# Ras-related protein Rab-7b (RAB7B), Homo sapiens [Q96AH8]

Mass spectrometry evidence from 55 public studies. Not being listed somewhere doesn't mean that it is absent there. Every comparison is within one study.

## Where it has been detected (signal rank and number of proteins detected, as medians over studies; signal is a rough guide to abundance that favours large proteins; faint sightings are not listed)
microglia; no. 1400 of 7200 (1 study)
mature monocyte-derived dendritic cells (Homo sapiens with human herpesvirus 1); no. 1100 of 3800 (1 study)
mature monocyte-derived dendritic cells (Homo sapiens with human herpesvirus 2); no. 1200 of 3800 (1 study)
mature monocyte-derived dendritic cells; no. 1200 of 3800 (1 study)
monocyte-derived mature dendritic cells (Homo sapiens with Human alphaherpesvirus 1); no. 1300 of 3900 (1 study)
THP-1 macrophages (Homo sapiens with Vaccinia virus); no. 1800 of 7200 (1 study)
monocyte-derived mature dendritic cells (Homo sapiens with Human alphaherpesvirus 2); no. 1300 of 3900 (1 study)
monocyte-derived mature dendritic cells; no. 1400 of 3900 (1 study)
THP-1 macrophages; no. 1600 of 4800 (8 studies, middle half 1400 to 2300)
iPSC-derived macrophages; no. 1700 of 5300 (3 studies, 800 to 2100)
monocyte-derived macrophages; no. 2000 of 5700 (6 studies, 1600 to 3400)
macrophages; no. 1700 of 3900 (1 study)
N/TERT-1 keratinocytes; no. 2300 of 6900 (1 study)
iPSC-derived microglia; no. 2500 of 6700 (2 studies, 2500 to 2600)
organotypic epidermis; no. 2800 of 6700 (1 study)
skin; no. 2600 of 5400 (1 study)
TEX cells; no. 3100 of 6800 (1 study)
craniopharyngioma; no. 2700 of 5300 (1 study)
skin organoid epidermis; no. 3100 of 7100 (1 study)
ME-1 cells; no. 3200 of 5800 (1 study)
MOLM-13 cells; no. 3800 of 7600 (2 studies, 3700 to 3900)
limbal epithelial stem cells; no. 2800 of 4100 (1 study)
keratinocytes; no. 3300 of 4900 (1 study)
HL-60 cells; no. 3500 of 5500 (2 studies, 3500 to 3600)
valve interstitial cells; no. 4200 of 7600 (1 study)
leukemic stem/progenitor cells; no. 4400 of 7800 (1 study)
peripheral blood leukemia cells; no. 3900 of 5800 (1 study)
MCF10A cells; no. 4800 of 8300 (2 studies, 3200 to 6300)
OCI-AML3 cells; no. 4100 of 6000 (1 study)
AML cells; no. 4400 of 6600 (1 study)
BT-549 cells; no. 4900 of 7500 (1 study)
GSC456 glioblastoma stem cells; no. 4800 of 7000 (1 study)
synovial membrane; no. 4800 of 7000 (1 study)
U2OS cells; no. 5800 of 9300 (2 studies, 5000 to 6600)

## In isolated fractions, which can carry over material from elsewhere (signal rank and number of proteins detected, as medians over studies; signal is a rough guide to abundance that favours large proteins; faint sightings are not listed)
THP-1 macrophages, lipid droplets; no. 110 of 1600 (1 study)

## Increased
human GSC456 glioblastoma stem cells; YRDC knockdown vs control knockdown, both in high threonine medium: 2.2-fold (n=4)
proliferative early-passage human IMR90 lung fibroblasts; Inflachromene (5 days) vs untreated: 2.9-fold (n=3)
human induced pluripotent stem cells differentiated into keratinocytes in culture; day 17 of differentiation vs day 0: quantified only in Day 17 (n=5)
human induced pluripotent stem cells differentiated into keratinocytes in culture; passage 0 vs day 17 of differentiation: 3.1-fold (n=5)
human MOLM-14 acute myeloid leukemia cells; 100 nM crenolanib vs DMSO control: 1.4-fold (n=3)
extracellular vesicles secreted by human MOLM-14 acute myeloid leukemia cells; 100 nM crenolanib vs DMSO control: 1.4-fold (n=3)
extracellular vesicles secreted by human MOLM-14 acute myeloid leukemia cells; 10 nM crenolanib plus 50 nM HPI-1 vs DMSO control: 1.5-fold (n=3)
human OCI-AML3 acute myeloid leukemia cells with doxycycline-induced sgRNA expression; ALAS1 sgRNA vs scrambled sgRNA, 6 days after doxycycline: 1.6-fold (n=4)
human THP-1 monocytic cells; 40 nM bis-HTE-dd-cGAMP for 18 h vs untreated: 2.3-fold (n=4)
PMA-differentiated human THP-1 macrophages vs human THP-1 cells; PMA-differentiated M0 macrophages vs undifferentiated THP-1 monocytes: 9.4-fold (n=3)
human U1 promonocytic cells latently infected with HIV-1; prostratin vs untreated: 1.9-fold (n=3)
human U1 promonocytic cells latently infected with HIV-1; DON plus prostratin vs untreated: 1.4-fold (n=3)
human U937 promonocytic cells; DON vs untreated: 1.6-fold (n=3)
human U937 promonocytic cells; DON plus prostratin vs untreated: 1.6-fold (n=3)

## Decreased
human 22Rv1 prostate cancer cells vs human RWPE-1 benign prostate epithelial cells; 22Rv1 prostate cancer cells vs benign RWPE-1 cells, both in MEM: quantified only in RWPE-1 MEM (n=3)
cultured human cells (FamC set); Torin vs DMSO: 1.3-fold (n=4)
human HCC827 lung adenocarcinoma cells; gefitinib-resistant HCC827/GR vs parental HCC827: quantified only in HCC827 parental (n=3)
human HL-60 acute myeloid leukemia cells; venetoclax-azacitidine resistant subline vs parental: 1.8-fold (n=4)
human induced pluripotent stem cells 201B7 vs human dermal fibroblasts HDF1388 in culture; iPSC 201B7 vs parental dermal fibroblasts: quantified only in Fibroblasts (n=3)
macrophages differentiated from human induced pluripotent stem cells; IFNγ plus LPS (48 h) vs untreated: 1.7-fold (n=3)
human LNCaP prostate cancer cells vs human RWPE-1 benign prostate epithelial cells; LNCaP prostate cancer cells vs benign RWPE-1 cells, both in MEM: quantified only in RWPE-1 MEM (n=3)
early-stage non-small cell lung cancer tumours; large cell neuroendocrine carcinoma vs adenocarcinoma: 1.5-fold (n=10)
FACS-sorted green-labelled human M1B26 cells (transformed MCF10A derivative) vs FACS-sorted red-labelled human MCF10A breast epithelial cells; transformed M1B26 cells vs MCF10A cells: 2.3-fold (n=5)
monocyte-derived myeloid cells from healthy human blood donors; CAF-induced MDSC vs immature dendritic cells: 4.7-fold (n=3)
human PC3 prostate cancer cells vs human RWPE-1 benign prostate epithelial cells; PC3 prostate cancer cells vs benign RWPE-1 cells, both in MEM: quantified only in RWPE-1 MEM (n=3)
in vitro differentiated human SGBS adipocytes; rosiglitazone vs DMSO (8 days): 1.9-fold (n=3)
in vitro differentiated human SGBS adipocytes; 10 µM TBBPA vs DMSO (8 days): 1.6-fold (n=4)
PMA-differentiated human THP-1 macrophages; M2-like polarization (IL-4 + IL-13) vs M0 macrophages: 1.6-fold (n=3)